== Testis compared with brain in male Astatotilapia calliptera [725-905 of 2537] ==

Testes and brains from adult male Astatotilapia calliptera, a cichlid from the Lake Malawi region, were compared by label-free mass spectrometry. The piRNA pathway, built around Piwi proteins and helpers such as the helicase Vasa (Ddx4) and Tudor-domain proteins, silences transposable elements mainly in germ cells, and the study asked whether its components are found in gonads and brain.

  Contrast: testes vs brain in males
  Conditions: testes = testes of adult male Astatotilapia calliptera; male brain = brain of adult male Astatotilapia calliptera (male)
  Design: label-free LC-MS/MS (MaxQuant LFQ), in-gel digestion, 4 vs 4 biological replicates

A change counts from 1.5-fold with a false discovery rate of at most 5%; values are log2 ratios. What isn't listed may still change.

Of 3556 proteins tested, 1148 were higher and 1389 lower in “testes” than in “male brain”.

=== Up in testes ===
  prmt5 – protein arginine methyltransf [ENSACLP00000029841.1] | +2.5, 4/4 agree
  atxn2 – ataxin 2 [ENSACLP00000019701.1] | +2.5, 4/4 agree
  arf5 – ADP-ribosylation factor 5-like [ENSACLP00000037872.1] | +2.5, 4/4 agree
  psme1 – proteasome activator subunit 1 [ENSACLP00000024500.1] | +2.5, 4/4 agree
  si:ch211-195e19.1 – N-acetyltransfera [ENSACLP00000040192.1] | +2.5, 4/4 agree
  glrx – glutaredoxin [ENSACLP00000018258.1] | +2.5, 4/4 agree
  psme2 – proteasome activator subunit 2 [ENSACLP00000018897.1] | +2.5, 4/4 agree
  hectd1 – HECT domain E3 ubiquitin prot [ENSACLP00000024620.1] | +2.4, 4/4 agree
  hsp90b1 – heat shock protein 90 beta fa [ENSACLP00000006955.1] | +2.4, 4/4 agree
  apeh – acylamino-acid-releasing enzym [ENSACLP00000013337.1] | +2.4, 4/4 agree
  mydgf – myeloid derived growth factor [ENSACLP00000032186.1] | +2.4, 4/4 agree
  cast – calpastatin [ENSACLP00000018564.1] | +2.4, 4/4 agree
  eif2a – eukaryotic translation initiation [ENSACLP00000014527.1] | +2.4, 4/4 agree
  ruvbl2 – RuvB like AAA ATPase 2 [ENSACLP00000037038.1] | +2.4, 4/4 agree
  smc3 – structural maintenance of chromo [ENSACLP00000037831.1] | +2.4, 4/4 agree
  hspa5 – endoplasmic reticulum chaperon [ENSACLP00000016109.1] | +2.4, 4/4 agree
  NUP62 – nucleoporin 62 [ENSACLP00000014284.1] | +2.4, 4/4 agree
  sms – spermine synthase [ENSACLP00000028132.1] | +2.4, 4/4 agree
  nup133 – nucleoporin 133 [ENSACLP00000024103.1] | +2.4, 4/4 agree
  lsm8 – LSM8 homolog, U6 small nuclear [ENSACLP00000016487.1] | +2.4, 4/4 agree
  tnpo2 – transportin-2-like [ENSACLP00000002733.1] | +2.4, 4/4 agree
  decr2 – 2,4-dienoyl-CoA reductase 2 [ENSACLP00000016861.1] | +2.4, 4/4 agree
  esyt1b – extended synaptotagmin-like pr [ENSACLP00000002955.1] | +2.4, 4/4 agree
  rtraf – RNA transcription, translation [ENSACLP00000039924.1] | +2.3, 4/4 agree
  lsm7 – LSM7 homolog, U6 small nuclear RNA [ENSACLP00000031100.1] | +2.3, 4/4 agree
  ctsba – cathepsin B-like [ENSACLP00000014081.1] | +2.3, 4/4 agree
  limd2 – LIM domain containing 2 [ENSACLP00000037055.1] | +2.3, 4/4 agree
  erap2 – endoplasmic reticulum aminopep [ENSACLP00000004194.1] | +2.3, 4/4 agree
  CELF2 – CUGBP Elav-like family member 2 [ENSACLP00000004642.1] | +2.3, 4/4 agree
  ybx1 – Y-box binding protein 1 [ENSACLP00000033494.1] | +2.3, 4/4 agree
  pak2a – serine/threonine-protein kina [ENSACLP00000008009.1] | +2.3, 4/4 agree
  ero1a – endoplasmic reticulum oxidoreduct [ENSACLP00000013466.1] | +2.3, 4/4 agree
  ENSACLP00000032280.1 – N-acylethanolamine acid amidase | +2.3, 4/4 agree
  nup155 – nucleoporin 155 [ENSACLP00000020966.1] | +2.3, 4/4 agree
  hddc3 – HD domain containing 3 [ENSACLP00000011898.1] | +2.3, 4/4 agree
  ppm1g – protein phosphatase, Mg2+/Mn2+ [ENSACLP00000013164.1] | +2.3, 4/4 agree
  sh3glb1a – endophilin-B1-like [ENSACLP00000020970.1] | +2.3, 4/4 agree
  nup88 – nucleoporin 88 [ENSACLP00000032049.1] | +2.3, 4/4 agree
  serhl – serine hydrolase like [ENSACLP00000013691.1] | +2.3, 4/4 agree
  txnrd3 – thioredoxin reductase 1, cyto [ENSACLP00000036249.1] | +2.2, 4/4 agree
  prss1 – trypsin-3-like [ENSACLP00000017306.1] | +2.2, 3/3 agree
  anxa4 – annexin A4 [ENSACLP00000025400.1] | +2.2, 4/4 agree
  snrpb2 – small nuclear ribonucleoprotein p [ENSACLP00000004078.1] | +2.2, 4/4 agree
  ephx1 – epoxide hydrolase 1, microsom [ENSACLP00000026705.1] | +2.2, 3/3 agree
  ifi30 – gamma-interferon-inducible ly [ENSACLP00000010980.1] | +2.2, 4/4 agree

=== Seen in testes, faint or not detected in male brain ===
  trmt1 – tRNA methyltransferase 1 [ENSACLP00000014870.1] | 4/4 replicates
  ENSACLP00000003307.1 – chromosome 20 C1orf194 homolog | 4/4 replicates
  ENSACLP00000006097.1 | 4/4 replicates
  ovca2 – OVCA2 serine hydrolase domain [ENSACLP00000007742.1] | 4/4 replicates
  OSBPL8 – oxysterol binding protein like [ENSACLP00000025891.1] | 4/4 replicates
  ENSACLP00000028556.1 | 4/4 replicates
  ribc1 – RIB43A domain with coiled-coi [ENSACLP00000006962.1] | 4/4 replicates
  nup153 – nucleoporin 153 [ENSACLP00000024580.1] | 4/4 replicates
  rer1 – retention in endoplasmic retic [ENSACLP00000034329.1] | 4/4 replicates
  pofut1 – protein O-fucosyltransferase [ENSACLP00000009681.1] | 4/4 replicates
  nup43 – nucleoporin 43 [ENSACLP00000040543.1] | 4/4 replicates
  asz1 – ankyrin repeat, SAM and basic l [ENSACLP00000019337.1] | 4/4 replicates
  ENSACLP00000020165.1 | 4/4 replicates
  mrc2 – mannose receptor C type 2 [ENSACLP00000002222.1] | 4/4 replicates
  dus3l – dihydrouridine synthase 3 like [ENSACLP00000017030.1] | 4/4 replicates
  dctpp1 – dCTP pyrophosphatase 1 [ENSACLP00000038676.1] | 4/4 replicates
  eogt – EGF domain specific O-linked N- [ENSACLP00000025379.1] | 4/4 replicates
  cdk2 – cyclin dependent kinase 2 [ENSACLP00000005761.1] | 4/4 replicates
  stx3a – syntaxin-3-like [ENSACLP00000020780.1] | 4/4 replicates
  DNAAF5 – dynein axonemal assembly fact [ENSACLP00000041187.1] | 4/4 replicates
  ENSACLP00000007312.1 | 4/4 replicates
  eif3k – eukaryotic translation initiatio [ENSACLP00000020710.1] | 4/4 replicates
  LRRC56 – leucine rich repeat containin [ENSACLP00000001637.1] | 4/4 replicates
  KLHL10 – kelch like family member 10 [ENSACLP00000017746.1] | 4/4 replicates
  palld – palladin, cytoskeletal associate [ENSACLP00000025595.1] | 4/4 replicates
  hpf1 – histone PARylation factor 1 [ENSACLP00000018182.1] | 4/4 replicates
  ENSACLP00000022558.1 – synaptonemal complex central element protein 2 | 4/4 replicates
  PLPP2 – phospholipid phosphatase 2 [ENSACLP00000014603.1] | 4/4 replicates
  lig1 – DNA ligase 1 [ENSACLP00000005791.1] | 4/4 replicates
  ada2a – adenosine deaminase 2a [ENSACLP00000013221.1] | 4/4 replicates
  rsph3 – radial spoke head 3 [ENSACLP00000035059.1] | 4/4 replicates
  dmc1 – DNA meiotic recombinase 1 [ENSACLP00000025897.1] | 4/4 replicates
  rpa2 – replication protein A2 [ENSACLP00000041240.1] | 4/4 replicates
  htra1b – HtrA serine peptidase 1 [ENSACLP00000029010.1] | 4/4 replicates
  gsnb – gelsolin-like [ENSACLP00000013770.1] | 4/4 replicates
  nrd1a – nardilysin-like [ENSACLP00000015338.1] | 4/4 replicates
  si:ch211-129c21.1 – semaphorin-4E-like [ENSACLP00000035470.1] | 4/4 replicates
  cyldl – cylindromatosis (turban tumor s [ENSACLP00000033998.1] | 4/4 replicates
  TGFB1I1 – transforming growth factor b [ENSACLP00000015195.1] | 4/4 replicates
  ENSACLP00000003701.1 – protein boule-like | 4/4 replicates
  caprin1a – caprin-1-like [ENSACLP00000039672.1] | 4/4 replicates
  plgrkt – plasminogen receptor with a C- [ENSACLP00000029477.1] | 4/4 replicates
  pbk – PDZ binding kinase [ENSACLP00000040783.1] | 4/4 replicates
  UPF1 – regulator of nonsense transcri [ENSACLP00000033452.1] | 4/4 replicates
  ENSACLP00000007807.1 – dynein axonemal assembly factor 1 | 4/4 replicates

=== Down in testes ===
  PLCB4 – phospholipase C beta 4 [ENSACLP00000039097.1] | -3.1, 4/4 agree
  phyhipla – phytanoyl-CoA 2-hydroxylas [ENSACLP00000028590.1] | -3.0, 3/3 agree
  serpina10a – protein Z-dependent prote [ENSACLP00000025561.1] | -3.0, 4/4 agree
  sfxn3 – sideroflexin-1-like [ENSACLP00000016873.1] | -3.0, 4/4 agree
  ogt.1 – O-linked N-acetylglucosamine ( [ENSACLP00000007254.1] | -3.0, 4/4 agree
  atp6v1g1 – V-type proton ATPase subunit [ENSACLP00000028795.1] | -3.0, 4/4 agree
  DYNC1I1 – dynein cytoplasmic 1 interme [ENSACLP00000036030.1] | -3.0, 2/2 agree
  kcnj11l – CD59 glycoprotein-like [ENSACLP00000033095.1] | -3.0, 4/4 agree
  scgn – secretagogin-like [ENSACLP00000019785.1] | -3.0, 3/3 agree
  marcksl1b – MARCKS-related protein-li [ENSACLP00000020085.1] | -2.9, 4/4 agree
  ENSACLP00000027514.1 – ADP/ATP translocase 3 | -2.9, 4/4 agree
  slc25a11 – solute carrier famil [ENSACLP00000008607.1] | -2.9, 4/4 agree
  ubxn6 – UBX domain protein 6 [ENSACLP00000008301.1] | -2.9, 4/4 agree
  gpd1b – glycerol-3-phosphate dehydrogenas [ENSACLP00000031336.1] | -2.9, 2/2 agree
  ATP6V0C – V-type proton ATPase 16 kDa p [ENSACLP00000015403.1] | -2.8, 3/3 agree
  mpi – mannose phosphate isomerase [ENSACLP00000035379.1] | -2.8, 4/4 agree
  ENSACLP00000014079.1 – septin 3 | -2.8, 4/4 agree
  ap2a1 – adaptor related protein complex [ENSACLP00000016469.1] | -2.8, 4/4 agree
  slc25a12 – calcium-binding mitochondri [ENSACLP00000009183.1] | -2.8, 4/4 agree
  clta – clathrin light chain A [ENSACLP00000000558.1] | -2.8, 4/4 agree
  ncam1b – neural cell adhesion molecul [ENSACLP00000011887.1] | -2.8, 4/4 agree
  add3a – gamma-adducin-like [ENSACLP00000037649.1] | -2.8, 4/4 agree
  pdpk1b – 3-phosphoinositide dependent p [ENSACLP00000017856.1] | -2.8, 4/4 agree
  dbn1 – drebrin 1 [ENSACLP00000037366.1] | -2.8, 4/4 agree
  cacna2d2a – calcium voltage-gated chan [ENSACLP00000020912.1] | -2.8, 4/4 agree
  fam91a1 – family with sequence similar [ENSACLP00000026238.1] | -2.8, 3/3 agree
  nnt – NAD(P) transhydrogenase, mitocho [ENSACLP00000028703.1] | -2.8, 4/4 agree
  pip5k1ab – phosphatidylinositol 4-phos [ENSACLP00000026200.1] | -2.7, 2/2 agree
  ap2b1 – AP-1 complex subunit beta-1 [ENSACLP00000031546.1] | -2.7, 4/4 agree
  ENSACLP00000037671.1 – high mobility group nucleosomal binding domain 3 | -2.7, 4/4 agree
  PIP4K2B – phosphatidylinositol-5-phosphat [ENSACLP00000013629.1] | -2.7, 4/4 agree
  ENSACLP00000004589.1 – synuclein gamma | -2.7, 2/2 agree
  aclya – ATP citrate lyase [ENSACLP00000003648.1] | -2.7, 3/3 agree
  add3b – gamma-adducin-like [ENSACLP00000023936.1] | -2.7, 4/4 agree
  ENSACLP00000004663.1 – ciliary neurotrophic factor-like | -2.7, 4/4 agree
  atp6v0d1 – ATPase H+ transporting V0 subu [ENSACLP00000012841.1] | -2.7, 4/4 agree
  pdxkb – pyridoxal kinase-like [ENSACLP00000001165.1] | -2.7, 4/4 agree
  cotl1 – coactosin like F-actin binding pr [ENSACLP00000000913.1] | -2.7, 4/4 agree
  sept5a – septin 5 [ENSACLP00000016538.1] | -2.7, 3/3 agree
  idh2 – isocitrate dehydrogenase [ENSACLP00000030801.1] | -2.6, 4/4 agree
  ENSACLP00000025302.1 | -2.6, 4/4 agree
  ENSACLP00000021766.1 | -2.6, 3/3 agree
  mlf2 – myeloid leukemia factor 2 [ENSACLP00000036310.1] | -2.6, 4/4 agree
  mapk1 – mitogen-activated protein kin [ENSACLP00000005434.1] | -2.6, 4/4 agree
  GOT1 – aspartate aminotransferase, cyt [ENSACLP00000017657.1] | -2.6, 4/4 agree

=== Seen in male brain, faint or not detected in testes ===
  crmp1 – dihydropyrimidinase-related pr [ENSACLP00000017927.1] | 4/4 replicates
  rhbg – ammonium transporter Rh type B [ENSACLP00000004757.1] | 4/4 replicates
  slc7a14a – solute carrier family 7 mem [ENSACLP00000010315.1] | 4/4 replicates
  PAK3 – serine/threonine-protein kinas [ENSACLP00000024991.1] | 4/4 replicates
  myh7ba – myosin, heavy chain 7B, cardi [ENSACLP00000030763.1] | 4/4 replicates
  gabbr2 – gamma-aminobutyric acid type [ENSACLP00000029823.1] | 4/4 replicates
  sept5b – septin-5-like [ENSACLP00000012149.1] | 4/4 replicates
  zgc:113337 – OX-2 membrane glycoprotei [ENSACLP00000006305.1] | 4/4 replicates
  PCP4 – Purkinje cell protein 4 [ENSACLP00000003471.1] | 4/4 replicates
  GNG4 – G protein subunit gamma 4 [ENSACLP00000034643.1] | 4/4 replicates
  cd226 – CD226 molecule [ENSACLP00000035210.1] | 4/4 replicates
  cpt1ab – carnitine O-palmitoyltransfera [ENSACLP00000003237.1] | 4/4 replicates
  faah2b – fatty acid amide hydrolase 2 [ENSACLP00000018894.1] | 4/4 replicates
  diras1b – GTP-binding protein Di-Ras1 [ENSACLP00000013726.1] | 4/4 replicates
  atp2b2 – ATPase plasma membrane Ca2+ t [ENSACLP00000025727.1] | 4/4 replicates
  TNNI2 – troponin I, fast skeletal muscle- [ENSACLP00000002484.1] | 4/4 replicates
  baiap3 – BAI1 associated protein 3 [ENSACLP00000008955.1] | 4/4 replicates
  RAB37 – ras-related protein Rab-37-lik [ENSACLP00000036736.1] | 4/4 replicates
  ENSACLP00000033119.1 – MTSS1-like protein | 4/4 replicates
  ENSACLP00000015656.1 | 4/4 replicates
  si:ch73-62l21.1 – calcium/calmodulin-de [ENSACLP00000031453.1] | 4/4 replicates
  plxna4 – plexin A4 [ENSACLP00000036842.1] | 4/4 replicates
  ENSACLP00000037229.1 – ankyrin 3 | 4/4 replicates
  kif21a – kinesin family member 21A [ENSACLP00000031815.1] | 4/4 replicates
  grm3 – glutamate receptor, metabotropi [ENSACLP00000035725.1] | 4/4 replicates
  ANK1 – ankyrin 1, erythrocytic a [ENSACLP00000036635.1] | 4/4 replicates
  gpm6bb – glycoprotein M6B [ENSACLP00000009629.1] | 4/4 replicates
  camk1a – calcium/calmodulin-dependent [ENSACLP00000017497.1] | 4/4 replicates
  syt3 – synaptotagmin 3 [ENSACLP00000035086.1] | 4/4 replicates
  nfasca – neurofascin [ENSACLP00000000593.1] | 4/4 replicates
  agap3 – arf-GAP with GTPase, ANK repe [ENSACLP00000026482.1] | 4/4 replicates
  arhgef9b – Cdc42 guanine nucleotide exc [ENSACLP00000036308.1] | 4/4 replicates
  rgs17 – regulator of G-protein signali [ENSACLP00000033158.1] | 4/4 replicates
  dnm1b – dynamin-1-like [ENSACLP00000013647.1] | 4/4 replicates
  ak5 – adenylate kinase 5 [ENSACLP00000009359.1] | 4/4 replicates
  LAMP5 – lysosomal associated membrane pr [ENSACLP00000039251.1] | 4/4 replicates
  ENSACLP00000008378.1 – rap guanine nucleotide exchange factor 4-like | 4/4 replicates
  ENSACLP00000036506.1 – protein kinase C delta | 4/4 replicates
  KIF5C – kinesin family member 5C [ENSACLP00000021970.1] | 4/4 replicates
  lin7a – lin-7 homolog A, crumbs cell [ENSACLP00000026483.1] | 4/4 replicates
  PCDHAC2 – protocadherin alpha-C2-like [ENSACLP00000012211.1] | 4/4 replicates
  fbxo41 – F-box protein 41 [ENSACLP00000030947.1] | 4/4 replicates
  dlg4a – disks large homolog 4-like [ENSACLP00000025895.1] | 4/4 replicates
  rnasekb – ribonuclease, RNase K b [ENSACLP00000040056.1] | 4/4 replicates
  lrrc4bb – leucine-rich repeat-containi [ENSACLP00000014326.1] | 4/4 replicates
  ENSACLP00000027820.1 – mucin-5AC-like | 4/4 replicates